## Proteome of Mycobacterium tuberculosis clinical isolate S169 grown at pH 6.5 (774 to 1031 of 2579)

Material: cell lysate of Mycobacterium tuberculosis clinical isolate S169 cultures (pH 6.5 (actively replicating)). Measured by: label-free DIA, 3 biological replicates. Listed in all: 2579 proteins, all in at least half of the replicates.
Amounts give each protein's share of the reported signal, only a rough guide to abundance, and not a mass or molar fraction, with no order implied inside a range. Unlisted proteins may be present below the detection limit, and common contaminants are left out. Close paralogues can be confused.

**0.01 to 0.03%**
{"Gene": "acyP", "Protein name": "Acylphosphatase"}
{"Gene": "add", "Protein name": "Adenosine deaminase"}
{"Gene": "aldC", "Protein name": "Putative succinate-semialdehyde dehydrogenase [NADP(+)] 2"}
{"Gene": "amiA2", "Protein name": "Putative amidase AmiA2"}
{"Gene": "apeB", "Protein name": "Probable M18 family aminopeptidase 2"}
{"Gene": "arcA", "Protein name": "Arginine deiminase"}
{"Gene": "argB", "Protein name": "Acetylglutamate kinase"}
{"Gene": "argJ", "Protein name": "Arginine biosynthesis bifunctional protein ArgJ"}
{"Gene": "argS", "Protein name": "Arginine--tRNA ligase"}
{"Gene": "aroA", "Protein name": "3-phosphoshikimate 1-carboxyvinyltransferase"}
{"Gene": "aspS", "Protein name": "Aspartate--tRNA(Asp/Asn) ligase"}
{"Gene": "blaC", "Protein name": "Beta-lactamase"}
{"Gene": "csm3", "Protein name": "CRISPR system Cms endoribonuclease Csm3"}
{"Gene": "ctpG", "Protein name": "Probable cation-transporting ATPase G"}
{"Gene": "ctpV", "Protein name": "Probable copper-exporting P-type ATPase V"}
{"Gene": "cyp135B1", "Protein name": "Putative cytochrome P450 135B1"}
{"Gene": "cysQ", "Protein name": "3'-phosphoadenosine 5'-phosphate phosphatase"}
{"Gene": "dapC", "Protein name": "Probable N-succinyldiaminopimelate aminotransferase DapC"}
{"Gene": "ddl", "Protein name": "D-alanine--D-alanine ligase"}
{"Gene": "dnaJ2", "Protein name": "Chaperone protein DnaJ 2"}
{"Gene": "dop", "Protein name": "Pup deamidase/depupylase"}
{"Gene": "drrA", "Protein name": "Doxorubicin resistance ATP-binding protein DrrA"}
{"Gene": "dxs", "Protein name": "1-deoxy-D-xylulose-5-phosphate synthase"}
{"Gene": "eccCa1", "Protein name": "ESX-1 secretion system protein EccCa1"}
{"Gene": "eccD1", "Protein name": "ESX-1 secretion system protein EccD1"}
{"Gene": "echA11", "Protein name": "Probable enoyl-CoA hydratase EchA11 (Enoyl hydrase) (Unsaturated acyl-CoA hydratase) (Crotonase)"}
{"Gene": "echA15", "Protein name": "Probable enoyl-CoA hydratase EchA15 (Enoyl hydrase) (Unsaturated acyl-CoA hydratase) (Crotonase)"}
{"Gene": "echA2", "Protein name": "Enoyl-CoA hydratase EchA2 (Enoyl hydrase) (Unsaturated acyl-CoA hydratase) (Crotonase)"}
{"Gene": "enc", "Protein name": "Type 1 encapsulin shell protein"}
{"Gene": "epiA", "Protein name": "GDP-L-fucose synthase"}
{"Gene": "espC", "Protein name": "ESX-1 secretion-associated protein EspC"}
{"Gene": "fadD12", "Protein name": "Long-chain-fatty-acid--CoA ligase FadD13"}
{"Gene": "fadD14", "Protein name": "Long-chain-fatty-acid--CoA ligase FadD13"}
{"Gene": "fadD21", "Protein name": "Putative fatty-acid--CoA ligase FadD21"}
{"Gene": "fadD25", "Protein name": "Putative fatty-acid--CoA ligase fadD25"}
{"Gene": "fadE19", "Protein name": "Possible acyl-CoA dehydrogenase FadE19 (MMGC)"}
{"Gene": "fadE2", "Protein name": "Probable acyl-CoA dehydrogenase FadE2"}
{"Gene": "fadE35", "Protein name": "Probable acyl-CoA dehydrogenase FadE35"}
{"Gene": "fadE36", "Protein name": "Possible acyl-CoA dehydrogenase FadE36"}
{"Gene": "fasR", "Protein name": "HTH-type transcriptional activator FasR"}
{"Gene": "fbiB", "Protein name": "Bifunctional F420 biosynthesis protein FbiB"}
{"Gene": "fgd1", "Protein name": "F420-dependent glucose-6-phosphate dehydrogenase"}
{"Gene": "fmt", "Protein name": "Methionyl-tRNA formyltransferase"}
{"Gene": "folE", "Protein name": "GTP cyclohydrolase 1"}
{"Gene": "ftsX", "Protein name": "Cell division protein FtsX"}
{"Gene": "gabT", "Protein name": "4-aminobutyrate aminotransferase"}
{"Gene": "glbO", "Protein name": "Group 2 truncated hemoglobin GlbO"}
{"Gene": "glgC", "Protein name": "Glucose-1-phosphate adenylyltransferase"}
{"Gene": "glgE", "Protein name": "Alpha-1,4-glucan:maltose-1-phosphate maltosyltransferase"}
{"Gene": "glnE", "Protein name": "Bifunctional glutamine synthetase adenylyltransferase/adenylyl-removing enzyme"}
{"Gene": "glpQ2", "Protein name": "Probable glycerophosphodiester phosphodiesterase 2"}
{"Gene": "gltB", "Protein name": "Glutamate synthase [NADPH] large chain"}
{"Gene": "gltD", "Protein name": "Glutamate synthase [NADPH] small chain"}
{"Gene": "glyA2", "Protein name": "Serine hydroxymethyltransferase 2"}
{"Gene": "gmdA", "Protein name": "GDP-mannose 4,6-dehydratase"}
{"Gene": "gpm2", "Protein name": "Acid phosphatase"}
{"Gene": "gpsA2", "Protein name": "Glycerol-3-phosphate dehydrogenase [NAD(P)+] 2"}
{"Gene": "grcC1", "Protein name": "Nonaprenyl diphosphate synthase"}
{"Gene": "hemB", "Protein name": "Delta-aminolevulinic acid dehydratase"}
{"Gene": "hemD", "Protein name": "Probable uroporphyrin-III C-methyltransferase HemD (Uroporphyrinogen III methylase) (Urogen III methylase) (SUMT) (Urogen III methylase) (UROM)"}
{"Gene": "hemL", "Protein name": "Glutamate-1-semialdehyde 2,1-aminomutase"}
{"Gene": "hisC", "Protein name": "Histidinol-phosphate aminotransferase"}
{"Gene": "hisG", "Protein name": "ATP phosphoribosyltransferase"}
{"Gene": "htdZ", "Protein name": "3-hydroxyacyl-thioester dehydratase Z"}
{"Gene": "ilvH", "Protein name": "Putative acetolactate synthase small subunit"}
{"Gene": "iscS", "Protein name": "IscS-like cysteine desulfurase"}
{"Gene": "leuA", "Protein name": "2-isopropylmalate synthase"}
{"Gene": "leuD", "Protein name": "3-isopropylmalate dehydratase small subunit"}
{"Gene": "lipD", "Protein name": "Probable lipase LipD"}
{"Gene": "lipM", "Protein name": "Probable carboxylic ester hydrolase LipM"}
{"Gene": "lpdB", "Protein name": "Probable oxidoreductase"}
{"Gene": "lpqB", "Protein name": "Lipoprotein LpqB"}
{"Gene": "lpqL", "Protein name": "Probable lipoprotein aminopeptidase LpqL"}
{"Gene": "lprK", "Protein name": "Possible Mce-family lipoprotein LprK (Mce-family lipoprotein Mce1E)"}
{"Gene": "lysS1", "Protein name": "Lysine--tRNA ligase 1"}
{"Gene": "mca", "Protein name": "Mycothiol S-conjugate amidase"}
{"Gene": "mce1B", "Protein name": "Mce-family protein Mce1B"}
{"Gene": "mce1F", "Protein name": "Mce-family protein Mce1F"}
{"Gene": "mctB", "Protein name": "Copper transporter MctB"}
{"Gene": "menB", "Protein name": "1,4-dihydroxy-2-naphthoyl-CoA synthase"}
{"Gene": "metG", "Protein name": "Methionine--tRNA ligase"}
{"Gene": "mftD", "Protein name": "Pre-mycofactocin synthase"}
{"Gene": "mmcO", "Protein name": "Multicopper oxidase MmcO"}
{"Gene": "mmsA", "Protein name": "methylmalonate-semialdehyde dehydrogenase (CoA acylating)"}
{"Gene": "mmsB", "Protein name": "Probable 3-hydroxyisobutyrate dehydrogenase"}
{"Gene": "moaC2", "Protein name": "Cyclic pyranopterin monophosphate synthase 2"}
{"Gene": "moeA1", "Protein name": "Molybdopterin molybdenumtransferase 1"}
{"Gene": "mpa", "Protein name": "Proteasome-associated ATPase"}
{"Gene": "mprA", "Protein name": "Response regulator MprA"}
{"Gene": "mraZ", "Protein name": "Transcriptional regulator MraZ"}
{"Gene": "mrr", "Protein name": "Probable restriction system protein Mrr"}
{"Gene": "mshB", "Protein name": "1D-myo-inositol 2-acetamido-2-deoxy-alpha-D-glucopyranoside deacetylase"}
{"Gene": "mshC", "Protein name": "L-cysteine:1D-myo-inositol 2-amino-2-deoxy-alpha-D-glucopyranoside ligase"}
{"Gene": "mtcA2", "Protein name": "Carbonic anhydrase 2"}
{"Gene": "mtr", "Protein name": "Mycothione reductase"}
{"Gene": "murF", "Protein name": "UDP-N-acetylmuramoyl-tripeptide--D-alanyl-D-alanine ligase"}
{"Gene": "nadE", "Protein name": "Glutamine-dependent NAD(+) synthetase"}
{"Gene": "nrdF2", "Protein name": "Ribonucleoside-diphosphate reductase subunit beta nrdF2"}
{"Gene": "nrdR", "Protein name": "Transcriptional repressor NrdR"}
{"Gene": "nuoD", "Protein name": "NADH-quinone oxidoreductase subunit D"}
{"Gene": "nuoJ", "Protein name": "NADH-quinone oxidoreductase subunit J"}
{"Gene": "nuoL", "Protein name": "NADH-quinone oxidoreductase subunit L"}
{"Gene": "nuoM", "Protein name": "NADH-quinone oxidoreductase subunit M"}
{"Gene": "otsA", "Protein name": "Trehalose-6-phosphate synthase"}
{"Gene": "pafA", "Protein name": "Pup--protein ligase"}
{"Gene": "pafC", "Protein name": "Protein PafC"}
{"Gene": "pat", "Protein name": "Aromatic amino acid aminotransferase"}
{"Gene": "pcaA", "Protein name": "Cyclopropane mycolic acid synthase 3"}
{"Gene": "pdtaS", "Protein name": "Sensor histidine kinase PdtaS"}
{"Gene": "pfkA", "Protein name": "ATP-dependent 6-phosphofructokinase"}
{"Gene": "pgmA", "Protein name": "Probable phosphoglucomutase PgmA (Glucose phosphomutase) (PGM)"}
{"Gene": "pgsA2", "Protein name": "Putative cardiolipin synthase"}
{"Gene": "pheT", "Protein name": "Phenylalanine--tRNA ligase beta subunit"}
{"Gene": "phoH2", "Protein name": "Protein PhoH2"}
{"Gene": "phoR", "Protein name": "histidine kinase"}
{"Gene": "pks16", "Protein name": "Putative ligase Rv1013"}
{"Gene": "ponA2", "Protein name": ""}
{"Gene": "ppa", "Protein name": "Inorganic pyrophosphatase"}
{"Gene": "PPE18", "Protein name": "PPE family protein PPE18"}
{"Gene": "ppsD", "Protein name": "Phenolphthiocerol/phthiocerol polyketide synthase subunit D"}
{"Gene": "ppx1", "Protein name": "Exopolyphosphatase 1"}
{"Gene": "prrB", "Protein name": "Sensor-type histidine kinase PrrB"}
{"Gene": "psd", "Protein name": "Phosphatidylserine decarboxylase proenzyme"}
{"Gene": "pstB2", "Protein name": "Phosphate import ATP-binding protein PstB 2"}
{"Gene": "ptpB", "Protein name": "Triple specificity protein phosphatase PtpB"}
{"Gene": "ptrBb", "Protein name": "Probable protease II PtrBb [second part] (Oligopeptidase B)"}
{"Gene": "purE", "Protein name": "N5-carboxyaminoimidazole ribonucleotide mutase"}
{"Gene": "purT", "Protein name": "Phosphoribosylglycinamide formyltransferase 2"}
{"Gene": "ricR", "Protein name": "Copper-sensing transcriptional repressor RicR"}
{"Gene": "rmlB", "Protein name": "dTDP-glucose 4,6-dehydratase"}
{"Gene": "rnj", "Protein name": "Ribonuclease J"}
{"Gene": "rplY", "Protein name": "Large ribosomal subunit protein bL25"}
{"Gene": "rpoZ", "Protein name": "DNA-directed RNA polymerase subunit omega"}
{"Gene": "ruvA", "Protein name": "Holliday junction branch migration complex subunit RuvA"}
{"Gene": "Rv0139", "Protein name": "Possible oxidoreductase"}
{"Gene": "Rv0146", "Protein name": "Putative S-adenosyl-L-methionine-dependent methyltransferase Rv0146"}
{"Gene": "Rv0175", "Protein name": "Probable conserved Mce associated membrane protein"}
{"Gene": "Rv0178", "Protein name": "Probable conserved Mce associated membrane protein"}
{"Gene": "Rv0264c", "Protein name": "Carboxyltransferase domain-containing protein"}
{"Gene": "Rv0298", "Protein name": "Antitoxin Rv0298"}
{"Gene": "Rv0307c", "Protein name": "Uncharacterized protein"}
{"Gene": "Rv0313", "Protein name": "Uncharacterized protein Rv0313"}
{"Gene": "Rv0394c", "Protein name": "Possible secreted protein"}
{"Gene": "Rv0428c", "Protein name": "Probable histone acetyltransferase Rv0428c"}
{"Gene": "Rv0443", "Protein name": "Conserved protein"}
{"Gene": "Rv0466", "Protein name": "Conserved protein"}
{"Gene": "Rv0493c", "Protein name": "Uncharacterized protein Rv0493c"}
{"Gene": "Rv0497", "Protein name": "Uncharacterized protein Rv0497"}
{"Gene": "Rv0502", "Protein name": "Uncharacterized protein Rv0502"}
{"Gene": "Rv0525", "Protein name": "Uncharacterized protein Rv0525"}
{"Gene": "Rv0634A", "Protein name": "Uncharacterized protein Rv0634A"}
{"Gene": "Rv0635", "Protein name": "UPF0336 protein Rv0635"}
{"Gene": "Rv0785", "Protein name": "KsdD-like steroid dehydrogenase Rv0785"}
{"Gene": "Rv0795", "Protein name": "Insertion element IS6110 uncharacterized 12.0 kDa protein"}
{"Gene": "Rv0910", "Protein name": "Toxin Rv0910"}
{"Gene": "Rv0926c", "Protein name": "2,4-diaminopentanoate dehydrogenase C-terminal domain-containing protein"}
{"Gene": "Rv0992c", "Protein name": "5-formyltetrahydrofolate cyclo-ligase"}
{"Gene": "Rv1050", "Protein name": "Probable oxidoreductase"}
{"Gene": "Rv1101c", "Protein name": "Putative transport protein Rv1101c"}
{"Gene": "Rv1126c", "Protein name": "Conserved protein"}
{"Gene": "Rv1191", "Protein name": "Conserved protein"}
{"Gene": "Rv1215c", "Protein name": "Conserved protein"}
{"Gene": "Rv1232c", "Protein name": "Conserved protein"}
{"Gene": "Rv1257c", "Protein name": "Probable oxidoreductase"}
{"Gene": "Rv1279", "Protein name": "Uncharacterized GMC-type oxidoreductase Rv1279"}
{"Gene": "Rv1333", "Protein name": "Uncharacterized aminopeptidase Rv1333"}
{"Gene": "Rv1360", "Protein name": "Uncharacterized protein Rv1360"}
{"Gene": "Rv1422", "Protein name": "Putative gluconeogenesis factor"}
{"Gene": "Rv1443c", "Protein name": "Ligand-binding SRPBCC domain-containing protein"}
{"Gene": "Rv1458c", "Protein name": "Probable unidentified antibiotic-transport ATP-binding protein ABC transporter"}
{"Gene": "Rv1463", "Protein name": "Probable conserved ATP-binding protein ABC transporter"}
{"Gene": "Rv1481", "Protein name": "UPF0353 protein Rv1481"}
{"Gene": "Rv1513", "Protein name": "Conserved protein"}
{"Gene": "Rv1624c", "Protein name": "Probable conserved membrane protein"}
{"Gene": "Rv1680", "Protein name": "Phosphate ABC transporter substrate-binding protein"}
{"Gene": "Rv1684", "Protein name": "UPF0434 protein Rv1684"}
{"Gene": "Rv1697", "Protein name": "SteA-like C-terminal domain-containing protein"}
{"Gene": "Rv1747", "Protein name": "ABC transporter ATP-binding/permease protein Rv1747"}
{"Gene": "Rv1773c", "Protein name": "Probable transcriptional regulatory protein"}
{"Gene": "Rv1812c", "Protein name": "NADH dehydrogenase-like protein Rv1812c"}
{"Gene": "Rv1869c", "Protein name": "Probable reductase"}
{"Gene": "Rv1904", "Protein name": "Anti-sigma factor antagonist"}
{"Gene": "Rv2028c", "Protein name": "Universal stress protein Rv2028c"}
{"Gene": "Rv2134c", "Protein name": "Conserved protein"}
{"Gene": "Rv2172c", "Protein name": "Conserved protein"}
{"Gene": "Rv2182c", "Protein name": "1-acylglycerol-3-phosphate O-acyltransferase"}
{"Gene": "Rv2203", "Protein name": "Uncharacterized protein Rv2203"}
{"Gene": "Rv2212", "Protein name": "Uncharacterized protein Rv2212"}
{"Gene": "Rv2228c", "Protein name": "Bifunctional protein Rv2228c"}
{"Gene": "Rv2314c", "Protein name": "Conserved protein"}
{"Gene": "Rv2315c", "Protein name": "Conserved protein"}
{"Gene": "Rv2405", "Protein name": "Conserved protein"}
{"Gene": "Rv2411c", "Protein name": "Uncharacterized protein Rv2411c"}
{"Gene": "Rv2475c", "Protein name": "Conserved protein"}
{"Gene": "Rv2484c", "Protein name": "Putative diacyglycerol O-acyltransferase Rv2484c"}
{"Gene": "Rv2557", "Protein name": "Uncharacterized protein Rv2557"}
{"Gene": "Rv2560", "Protein name": "Uncharacterized protein Rv2560"}
{"Gene": "Rv2597", "Protein name": "Uncharacterized protein Rv2597"}
{"Gene": "Rv2680", "Protein name": "Conserved protein"}
{"Gene": "Rv2683", "Protein name": "Conserved protein"}
{"Gene": "Rv2715", "Protein name": "Uncharacterized protein Rv2715"}
{"Gene": "Rv2731", "Protein name": "Conserved alanine and arginine rich protein"}
{"Gene": "Rv2743c", "Protein name": "Putative envelope-preserving system protein Rv2743c"}
{"Gene": "Rv2859c", "Protein name": "Putative glutamine amidotransferase Rv2859c"}
{"Gene": "Rv2895c", "Protein name": "Uncharacterized protein Rv2895c"}
{"Gene": "Rv2951c", "Protein name": "Phthiodiolone/phenolphthiodiolone dimycocerosates ketoreductase"}
{"Gene": "Rv3040c", "Protein name": "Conserved protein"}
{"Gene": "Rv3041c", "Protein name": "Probable conserved ATP-binding protein ABC transporter"}
{"Gene": "Rv3046c", "Protein name": "Conserved protein"}
{"Gene": "Rv3050c", "Protein name": "Probable transcriptional regulatory protein (Probably AsnC-family)"}
{"Gene": "Rv3058c", "Protein name": "Possible transcriptional regulatory protein (Probably TetR-family)"}
{"Gene": "Rv3256c", "Protein name": "Conserved protein"}
{"Gene": "Rv3365c", "Protein name": "histidine kinase"}
{"Gene": "Rv3400", "Protein name": "Beta-phosphoglucomutase"}
{"Gene": "Rv3489", "Protein name": "Uncharacterized protein"}
{"Gene": "Rv3492c", "Protein name": "Conserved hypothetical Mce associated protein"}
{"Gene": "Rv3519", "Protein name": "Acetoacetate decarboxylase"}
{"Gene": "Rv3575c", "Protein name": "HTH-type transcriptional regulator Rv3575c"}
{"Gene": "Rv3604c", "Protein name": "Probable conserved transmembrane protein rich in alanine and arginine and proline"}
{"Gene": "Rv3627c", "Protein name": "Carboxypeptidase Rv3627c"}
{"Gene": "Rv3661", "Protein name": "Probable phosphatase Rv3661"}
{"Gene": "Rv3688c", "Protein name": "Conserved protein"}
{"Gene": "Rv3818", "Protein name": "Putative Rieske 2Fe-2S iron-sulfur protein Rv3818"}
{"Gene": "Rv3843c", "Protein name": "Probable conserved transmembrane protein"}
{"Gene": "Rv3888c", "Protein name": "Probable conserved membrane protein"}
{"Gene": "Rv3909", "Protein name": "Conserved protein"}
{"Gene": "sdaA", "Protein name": "L-serine dehydratase"}
{"Gene": "serB1", "Protein name": "Phosphoserine phosphatase SerB1"}
{"Gene": "sigH", "Protein name": "ECF RNA polymerase sigma factor SigH"}
{"Gene": "sirR", "Protein name": ""}
{"Gene": "sodC", "Protein name": "Superoxide dismutase [Cu-Zn]"}
{"Gene": "sseB", "Protein name": "Putative thiosulfate sulfurtransferase SseB"}
{"Gene": "stf0", "Protein name": "Trehalose 2-sulfotransferase"}
{"Gene": "sthA", "Protein name": "Probable soluble pyridine nucleotide transhydrogenase"}
{"Gene": "sugC", "Protein name": "Trehalose import ATP-binding protein SugC"}
{"Gene": "TB18.5", "Protein name": "Conserved protein TB18.5"}
{"Gene": "TB22.2", "Protein name": "Esterase Rv3036c"}
{"Gene": "tesA", "Protein name": "Thioesterase TesA"}
{"Gene": "tesB2", "Protein name": "Probable acyl-CoA thioesterase II TesB2 (TEII)"}
{"Gene": "tgs4", "Protein name": "Probable diacyglycerol O-acyltransferase Tgs4"}
{"Gene": "thiC", "Protein name": "Phosphomethylpyrimidine synthase"}
{"Gene": "thrB", "Protein name": "Homoserine kinase"}
{"Gene": "thrS", "Protein name": "Threonine--tRNA ligase"}
{"Gene": "topA", "Protein name": "DNA topoisomerase 1"}
{"Gene": "trkA", "Protein name": "Trk system potassium uptake protein TrkA"}
{"Gene": "trmI", "Protein name": "tRNA (adenine(58)-N(1))-methyltransferase TrmI"}
{"Gene": "tyrA", "Protein name": "Prephenate dehydrogenase"}
{"Gene": "tyrS", "Protein name": "Tyrosine--tRNA ligase"}
{"Gene": "upp", "Protein name": "Uracil phosphoribosyltransferase"}
{"Gene": "ureG", "Protein name": "Urease accessory protein UreG"}
{"Gene": "uvrA", "Protein name": "UvrABC system protein A"}
{"Gene": "valS", "Protein name": "Valine--tRNA ligase"}
{"Gene": "vapB27", "Protein name": "Antitoxin VapB27"}
{"Gene": "vapB36", "Protein name": "Putative antitoxin VapB36"}
{"Gene": "ychF", "Protein name": "Ribosome-binding ATPase YchF"}
{"Gene": "yidC", "Protein name": "Membrane protein insertase YidC"}
{"Gene": "zmp1", "Protein name": "Probable zinc metalloprotease Zmp1"}
{"Gene": "zwf1", "Protein name": "Glucose-6-phosphate 1-dehydrogenase 1"}